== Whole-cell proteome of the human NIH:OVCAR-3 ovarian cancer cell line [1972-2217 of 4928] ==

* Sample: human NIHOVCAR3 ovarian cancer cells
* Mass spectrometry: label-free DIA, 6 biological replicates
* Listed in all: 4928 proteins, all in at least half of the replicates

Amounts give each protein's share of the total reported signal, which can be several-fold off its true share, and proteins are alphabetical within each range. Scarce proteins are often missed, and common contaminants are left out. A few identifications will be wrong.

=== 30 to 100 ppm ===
Aladin (AAAS); AP2-associated protein kinase 1 (AAK1); Alanyl-tRNA editing protein Aarsd1 (AARSD1); Multidrug resistance-associated protein 1 (ABCC1); ATP-binding cassette sub-family D member 3 (ABCD3); ATP-binding cassette sub-family F member 2 (ABCF2); Palmitoyl-protein thioesterase ABHD10, mitochondrial (ABHD10); sn-1-specific diacylglycerol lipase ABHD11 (ABHD11); 3-ketoacyl-CoA thiolase, peroxisomal (ACAA1); Aminoacylase-1 (ACY1); Alpha-adducin (ADD1); Activity-dependent neuroprotector homeobox protein (ADNP).
Arf-GAP domain and FG repeat-containing protein 1 (AGFG1); Glycogen debranching enzyme (AGL); Allograft inflammatory factor 1-like (AIF1L); A-kinase anchor protein 10, mitochondrial (AKAP10); Aldo-keto reductase family 1 member B10 (AKR1B10); Dolichyl-phosphate beta-glucosyltransferase (ALG5); AP-2 complex subunit alpha-1 (AP2A1); Arfaptin-1 (ARFIP1); Rho guanine nucleotide exchange factor 2 (ARHGEF2); AT-rich interactive domain-containing protein 2 (ARID2); ADP-ribosylation factor-like protein 6-interacting protein 1 (ARL6IP1); ADP-ribosylation factor-like protein 8B (ARL8B).
Armadillo repeat-containing protein 1 (ARMC1); Actin-related protein 2/3 complex subunit 1A (ARPC1A); Copper transport protein ATOX1 (ATOX1); V-type proton ATPase subunit G 1 (ATP6V1G1); BRCA2 and CDKN1A-interacting protein (BCCIP); TATA-binding protein-associated factor 172 (BTAF1); UPF0696 protein C11orf68 (C11orf68); Protein C10 (C12orf57); Caspase-7 (CASP7); Caspase-8 (CASP8); CUB domain-containing protein 1 (CDCP1); CGG triplet repeat-binding protein 1 (CGGBP1).
Cingulin (CGN); Chromodomain-helicase-DNA-binding protein 1-like (CHD1L); Charged multivesicular body protein 3 (CHMP3); CCR4-NOT transcription complex subunit 3 (CNOT3); Bifunctional coenzyme A synthase (COASY); Collagen alpha-1(XII) chain (COL12A1); Coatomer subunit epsilon (COPE); COP9 signalosome complex subunit 3 (COPS3); COP9 signalosome complex subunit 8 (COPS8); Oxygen-dependent coproporphyrinogen-III oxidase, mitochondrial (CPOX); Cleavage stimulation factor subunit 3 (CSTF3); CTP synthase 2 (CTPS2).
Cullin-2 (CUL2); Cytochrome b5 type B (CYB5B); CXXC motif containing zinc binding protein (CZIB); DDB1- and CUL4-associated factor 13 (DCAF13); Dynactin subunit 4 (DCTN4); DCN1-like protein 1 (DCUN1D1); Probable ATP-dependent RNA helicase DDX56 (DDX56); DNA fragmentation factor subunit alpha (DFFA); Dehydrogenase/reductase SDR family member 7 (DHRS7); Pre-mRNA-splicing factor ATP-dependent RNA helicase DHX16 (DHX16); Disco-interacting protein 2 homolog B (DIP2B); Disks large homolog 1 (DLG1).
Distal membrane-arm assembly complex protein 1 (DMAC1); Dynein axonemal assembly factor 5 (DNAAF5); DnaJ homolog subfamily A member 2 (DNAJA2); DnaJ homolog subfamily C member 8 (DNAJC8); Dynamin-2 (DNM2); Dedicator of cytokinesis protein 7 (DOCK7); Dr1-associated corepressor (DRAP1); Developmentally-regulated GTP-binding protein 2 (DRG2); Probable rRNA-processing protein EBP2 (EBNA1BP2); ELMO domain-containing protein 2 (ELMOD2); Elongator complex protein 3 (ELP3); ER membrane protein complex subunit 2 (EMC2).
ER membrane protein complex subunit 4 (EMC4); Enolase-phosphatase E1 (ENOPH1); Epidermal growth factor receptor kinase substrate 8-like protein 1 (EPS8L1); Endoplasmic reticulum-Golgi intermediate compartment protein 3 (ERGIC3); Protein FAM162A (FAM162A); Protein FAM91A1 (FAM91A1); Phenylalanine--tRNA ligase alpha subunit (FARSA); Filamin-binding LIM protein 1 (FBLIM1); Mitochondrial fission 1 protein (FIS1); Fragile X messenger ribonucleoprotein 1 (FMR1); Fibronectin (FN1); RNA-binding protein FXR1 (FXR1).
GA-binding protein alpha chain (GABPA); Lysosomal acid glucosylceramidase (GBA1); PDZ domain-containing protein GIPC1 (GIPC1); GMP reductase 2 (GMPR2); Guanine nucleotide-binding protein G(I)/G(S)/G(T) subunit beta-2 (GNB2); Bifunctional UDP-N-acetylglucosamine 2-epimerase/N-acetylmannosamine kinase (GNE); Nucleolar GTP-binding protein 2 (GNL2); Golgi-associated PDZ and coiled-coil motif-containing protein (GOPC); GrpE protein homolog 1, mitochondrial (GRPEL1); Eukaryotic peptide chain release factor GTP-binding subunit ERF3A (GSPT1/GSPT2); Hepatoma-derived growth factor-related protein 2 (HDGFL2); Heme-binding protein 2 (HEBP2).
Hexokinase-2 (HK2); High mobility group protein HMGI-C (HMGA2); Hydroxymethylglutaryl-CoA lyase, mitochondrial (HMGCL); Heat shock 70 kDa protein 4L (HSPA4L); Isocitrate dehydrogenase [NAD] subunit alpha, mitochondrial (IDH3A); Immunoglobulin-binding protein 1 (IGBP1); Cation-independent mannose-6-phosphate receptor (IGF2R); U3 small nucleolar ribonucleoprotein protein IMP3 (IMP3); Integrator complex subunit 11 (INTS11); Integrator complex subunit 13 (INTS13); Interferon regulatory factor 3 (IRF3); Protein IWS1 homolog (IWS1).
Kinesin light chain 1 (KLC1); Laminin subunit beta-1 (LAMB1); Laminin subunit beta-2 (LAMB2); LEM domain-containing protein 2 (LEMD2); LIM and senescent cell antigen-like-containing domain protein 1 (LIMS1); Putative RNA-binding protein Luc7-like 2 (LUC7L2); Luc7-like protein 3 (LUC7L3); Methyl-CpG-binding domain protein 2 (MBD2); 7SK snRNA methylphosphate capping enzyme (MEPCE); Mitofusin-2 (MFN2); ER membrane protein complex subunit 5 (MMGT1); MOB-like protein phocein (MOB4).
Double-strand break repair protein MRE11 (MRE11); rRNA methyltransferase 3, mitochondrial (MRM3); Large ribosomal subunit protein uL13m (MRPL13); Large ribosomal subunit protein bL20m (MRPL20); Large ribosomal subunit protein bL21m (MRPL21); Large ribosomal subunit protein uL22m (MRPL22); Large ribosomal subunit protein bL27m (MRPL27); Large ribosomal subunit protein uL3m (MRPL3); Large ribosomal subunit protein mL37 (MRPL37); Large ribosomal subunit protein mL49 (MRPL49); Large ribosomal subunit protein mL66 (MRPS18A); Small ribosomal subunit protein uS2m (MRPS2).
Small ribosomal subunit protein uS3m (MRPS24); Myelin expression factor 2 (MYEF2); Myosin-14 (MYH14); Gamma-soluble NSF attachment protein (NAPG); Condensin complex subunit 3 (NCAPG); Condensin complex subunit 2 (NCAPH); BOS complex subunit NCLN (NCLN); Neuronal calcium sensor 1 (NCS1); NADH dehydrogenase [ubiquinone] 1 beta subcomplex subunit 3 (NDUFB3); NADH dehydrogenase [ubiquinone] 1 beta subcomplex subunit 5, mitochondrial (NDUFB5); NADH dehydrogenase [ubiquinone] iron-sulfur protein 8, mitochondrial (NDUFS8); NHL repeat-containing protein 2 (NHLRC2).
NHS-like protein 3 (NHSL3); Nucleolar protein 11 (NOL11); Nucleolar protein 3 (NOL3); Ribosome biogenesis protein NOP53 (NOP53); Atrial natriuretic peptide receptor 3 (NPR3); Ribosome biogenesis protein NSA2 homolog (NSA2); 5-cytosine rRNA methyltransferase NSUN4 (NSUN4); Cytosolic purine 5'-nucleotidase (NT5C2); 5'-nucleotidase domain-containing protein 1 (NT5DC1); U8 snoRNA-decapping enzyme (NUDT16); Nuclear pore complex protein Nup153 (NUP153); Nucleoporin NUP188 (NUP188).
Inositol polyphosphate 5-phosphatase OCRL (OCRL); Protein kinase C and casein kinase substrate in neurons protein 2 (PACSIN2); Presenilin-associated rhomboid-like protein, mitochondrial (PARL); Pre-B-cell leukemia transcription factor-interacting protein 1 (PBXIP1); Prenylcysteine oxidase 1 (PCYOX1); Pyruvate dehydrogenase phosphatase regulatory subunit, mitochondrial (PDPR); PIH1 domain-containing protein 1 (PIH1D1); Plakophilin-2 (PKP2); Plexin-B2 (PLXNB2); DNA polymerase alpha catalytic subunit (POLA1); DNA polymerase delta subunit 2 (POLD2); DNA-directed RNA polymerase I subunit RPA2 (POLR1B).
DNA-directed RNA polymerases I and III subunit RPAC2 (POLR1D); DNA-directed RNA polymerase II subunit RPB7 (POLR2G); DNA-directed RNA polymerases I, II, and III subunit RPABC3 (POLR2H); Protein phosphatase 1 regulatory subunit 7 (PPP1R7); Serine/threonine-protein phosphatase 2B catalytic subunit beta isoform (PPP3CB/PPP3CA); cAMP-dependent protein kinase catalytic subunit alpha (PRKACA/PRKACB); cAMP-dependent protein kinase type I-alpha regulatory subunit (PRKAR1A); Pre-mRNA-splicing factor 38A (PRPF38A); U4/U6 small nuclear ribonucleoprotein Prp4 (PRPF4); Prostaglandin E synthase 2 (PTGES2); Prostaglandin reductase 2 (PTGR2); Tyrosine-protein phosphatase non-receptor type 2 (PTPN2).
Pyrroline-5-carboxylate reductase 2 (PYCR2); Partner of Y14 and mago (PYM1); Ras-related protein Rab-10 (RAB10); Ras-related protein Rab-21 (RAB21); Ras-related protein Rab-23 (RAB23); Ras-related protein Rab-32 (RAB32); Rab3 GTPase-activating protein catalytic subunit (RAB3GAP1); Ras-related protein Rab-5A (RAB5A); Rab GTPase-activating protein 1-like (RABGAP1L); Guanine nucleotide exchange factor MSS4 (RABIF); Rac GTPase-activating protein 1 (RACGAP1); Double-strand-break repair protein rad21 homolog (RAD21).
E3 SUMO-protein ligase RanBP2 (RANBP2); Replication factor C subunit 3 (RFC3); Antiviral innate immune response receptor RIG-I (RIGI); Ribonuclease H2 subunit C (RNASEH2C); Replication protein A 32 kDa subunit (RPA2); Ribonucleoside-diphosphate reductase subunit M2 (RRM2); RRP15-like protein (RRP15); Ribosome biogenesis regulatory protein homolog (RRS1); SEC23-interacting protein (SEC23IP); Translocation protein SEC63 homolog (SEC63); Leukocyte elastase inhibitor (SERPINB1); Splicing factor 3A subunit 3 (SF3A3).
Endophilin-B2 (SH3GLB2); Electrogenic aspartate/glutamate antiporter SLC25A12, mitochondrial (SLC25A12); Long-chain fatty acid transport protein 4 (SLC27A4); WD40 repeat-containing protein SMU1 (SMU1); Synaptosomal-associated protein 23 (SNAP23); Sorting nexin-5 (SNX5); Signal recognition particle receptor subunit alpha (SRPRA); RNA polymerase II subunit A C-terminal domain phosphatase SSU72 (SSU72); Protein SGT1 homolog (SUGT1); TBC1 domain family member 15 (TBC1D15); TRPM8 channel-associated factor 1 (TCAF1); Testin (TES).
Mitochondrial import inner membrane translocase subunit TIM44 (TIMM44); Tight junction protein 2 (TJP2); Transmembrane protein 205 (TMEM205); Tumor necrosis factor alpha-induced protein 2 (TNFAIP2); Torsin-1A-interacting protein 2 (TOR1AIP2); Tripartite motif-containing protein 29 (TRIM29); Cdc42-interacting protein 4 (TRIP10); Thyroid receptor-interacting protein 11 (TRIP11); tRNA-splicing endonuclease subunit Sen34 (TSEN34); Tetratricopeptide repeat protein 4 (TTC4); U2 snRNP-associated SURP motif-containing protein (U2SURP); Ubiquitin-conjugating enzyme E2 G2 (UBE2G2).
Ubiquitin-conjugating enzyme E2 T (UBE2T); UBX domain-containing protein 6 (UBXN6); Uridine-cytidine kinase 2 (UCK2); Ubiquitin-fold modifier 1 (UFM1); Protein unc-45 homolog A (UNC45A); U3 small nucleolar RNA-associated protein 15 homolog (UTP15); Vesicle-associated membrane protein 8 (VAMP8); Vezatin (VEZT); pre-mRNA 3' end processing protein WDR33 (WDR33); WD repeat-containing protein 5 (WDR5); WD repeat-containing protein 74 (WDR74); Protein wntless homolog (WLS).
Protein YIPF3 (YIPF3); YLP motif-containing protein 1 (YLPM1); Zinc finger CCCH-type antiviral protein 1 (ZC3HAV1); Zinc finger C3HC-type protein 1 (ZC3HC1); E3 ubiquitin-protein ligase ZNF598 (ZNF598); Zinc finger protein 638 (ZNF638).